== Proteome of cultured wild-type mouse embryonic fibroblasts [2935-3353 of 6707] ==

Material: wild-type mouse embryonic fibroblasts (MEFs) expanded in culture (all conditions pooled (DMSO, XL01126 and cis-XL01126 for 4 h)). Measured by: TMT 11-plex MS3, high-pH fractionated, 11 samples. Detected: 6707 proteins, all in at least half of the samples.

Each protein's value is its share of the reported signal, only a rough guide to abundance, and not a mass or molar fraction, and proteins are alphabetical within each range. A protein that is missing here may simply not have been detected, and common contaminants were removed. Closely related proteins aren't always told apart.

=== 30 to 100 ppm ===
Abcb7; Abhd6; Abr; Acp1; Acsl1; Acsl4; Acy1; Adgrg6; Ahsa2; Akap8; Alg1; Alg11; Amacr; Amdhd2; Anapc4; Angel2; Angptl2; Ank2; Ankrd52; Anp32b.
Aplp2; Aqr; Arhgap10; Arhgap23; Arhgap28; Arhgap29; Arhgef10; Arhgef10l; Armc1; Arxes2/Arxes1; Aspscr1; Atg16l1; Atp5f1d; Atp5f1e; Atp5mf; Atp5mk; Atrn; Aup1; Bcl2l13; Bcr.
Bet1; Blvrb; Bnip2; Brap; Brk1; Bud31; Camsap2; Carhsp1; Cavin3; Ccdc90b; Ccz1; Cdc40; Cdh13; Cep55; Cgnl1; Chd1; Chd8; Chkb; Chm; Chmp2a.
Chmp7; Chsy3; Clcc1; Clcn7; Clns1a; Clybl; Cnot10; Cnot9; Cnpy2; Coasy; Col6a2; Col8a1; Commd10; Commd2; Commd6; Commd7; Cpsf3; Cpsf7; Crlf3; Crnkl1.
Cwf19l1; Cybc1; Daam1; Dcaf13; Dcakd; Dctn6; Dcxr; Ddhd2; Ddx47; Degs1; Dennd10; Dera; Dhodh; Dmxl1; Dnajc9; Dock11; Dohh; Dpp8; Dtymk; Ece1.
Ech1; Echdc1; Edc3; Edil3; Efhd2; Efnb2; Eif2ak4; Eif4e2; Elp2; Emg1; Eml4; Entpd5; Ethe1; Exog; Exosc3; Exosc5; Exosc8; Fahd1; Fam107b; Fam50a.
Fbxo22; Fcho2; Fdft1; Fen1; Fer; Fip1l1; Focad; Frg1; Frmd8; Fth1; Gabpa; Gadd45gip1; Gask1b; Gatad2a; Gatad2b; Ggps1; Ghitm; Gk; Glce; Glrx.
Glt8d1; Gm2a; Gnao1; Gnl3l; Gnpda1; Golm2; Golt1b; Gosr1; Grsf1; Gsr; Gtf2b; Guk1; H1-1; Hacd3; Hagh; Hdac2; Heatr6; Hmgb2; Hnrnpdl; Hpcal1/Hpca.
Hs2st1; Hspbp1; Htatip2; Hypk; Ints4; Iscu; Itgb6; Itm2b; Itpr1; Itprid2; Ivl; Jagn1; Jpt1; Kdsr; Kif26a/Kif26b; Lactb; Lancl1; Lancl2; Ldb3; Limd2.
Lonp2; Lrrfip2; Ltv1; Lxn; Maea; Maged1; Map1lc3a; Map2; Mark2; Mccc1; Mecp2; Mfap1b/Mfap1a; Mff; Mob2; Morf4l2; Mrpl1; Mrpl14; Mrpl17; Mrpl22; Mrpl3.
Mrpl4; Mrpl46; Mrps10; Mrps12; Mrps15; Mrps22; Mrps28; Mrps30; Mrps35; Mrps5; Mrps6; Mrtfb; Mtmr10; Mtmr2; Mtmr9; Mtpap; Mtr; Mvk; Myl9; Naga.
Nck2; Ndc1; Ndrg1; Ndst1; Ndufs8; Nedd4l; Nedd8; Nfkb1; Nfu1; Nhp2; Nipbl; Nipsnap3b; Nmd3; Nob1; Nol6; Nol8; Nr3c1; Nrp2; Nsa2; Nsmaf.
Nt5c3a; Ntan1; Nubp1; Nudt16; Nudt2; Odr4; Olfml2b; P2rx4; Paf1; Pals1; Pappa; Pcyt2; Pde6d; Pecr; Pex19; Phax; Phyhd1; Pi4k2a; Pigk; Pip4k2c.
Pld3; Plin2; Plpp1; Polr1a; Polr1c; Polr2c; Ppil1; Ppil3; Ppip5k2; Ppp1cb; Ppp1r12b; Ppp6r1; Ppwd1; Prkci; Prkra; Prmt7; Prpsap2; Pter; Ptges2; Ptgr2.
Ptk2b; Ptpn2; Ptpn21; Ptprk; Pttg1ip; Pwp1; Pwp2; Pycr1; Pycr3; Pym1; UPF0235 protein C15orf40 homolog (Q9CRC3); Protein Njmu-R1 (Q9CYI0); Uncharacterized protein C11orf98 homolog (Q9D937); R3hcc1; Rab9a; Rabl6; Rad23a; Raf1; Rala; Rap2c.
Rars2; Rassf1; Rbm10; Rbm27; Rbmx; Rcbtb2; Rcor1; Rela; Reps1; Rexo4; Rfc5; Rhob; Rimoc1; Riok1; Riok3; Ripk3; Rnd3; Rnf14; Rpe; Rprd2.
S100a1; Scly; Selenon; Sestd1; Sf3b4; Sfn; Shmt1; Sirt2; Slc25a22; Slc38a2; Slc39a14; Slc44a2; Slc9a1; Smarcb1; Smg8; Sms; Smyd5; Spast; Spats2; Spg7.
Spryd7; Stambp; Stard13; Stat1; Stk38l; Sts; Stx17; Sub1; Syk; Sync; Syngr2; Tab1; Tacc2; Tada3; Taok3; Tbc1d17; Tbce; Tbcel; Tead1; Tex264.
Tfip11; Tgfb3; Thada; Thoc1; Thoc3; Thoc6; Thyn1; Tigar; Timm17b; Timm23; Timp1; Timp2; Tmem132a; Tmem30a; Tmx2; Tnik; Tollip; Tom1l2; Tomm20; Tomm22.
Top3b; Tor1aip2; Tra2a; Trim26; Trim33; Trip6; Trmt1; Trmt5; Ttc28; Ttn; Txn2; Txnl4a; Ubap1; Ubap2; Ube2f/Ube2fb; Ube2v2; Ubl4a; Uck2; Utp3; Utp4.
Uxt; Vasn; Vipas39; Virma; Vps16; Vps26c; Vps33b; Vps50; Wdr26; Wdr44; Yap1; Yars2; Yif1b; Yipf5; Zbtb8os; Zc3hav1; Zcchc8; Zfyve1; Zng1.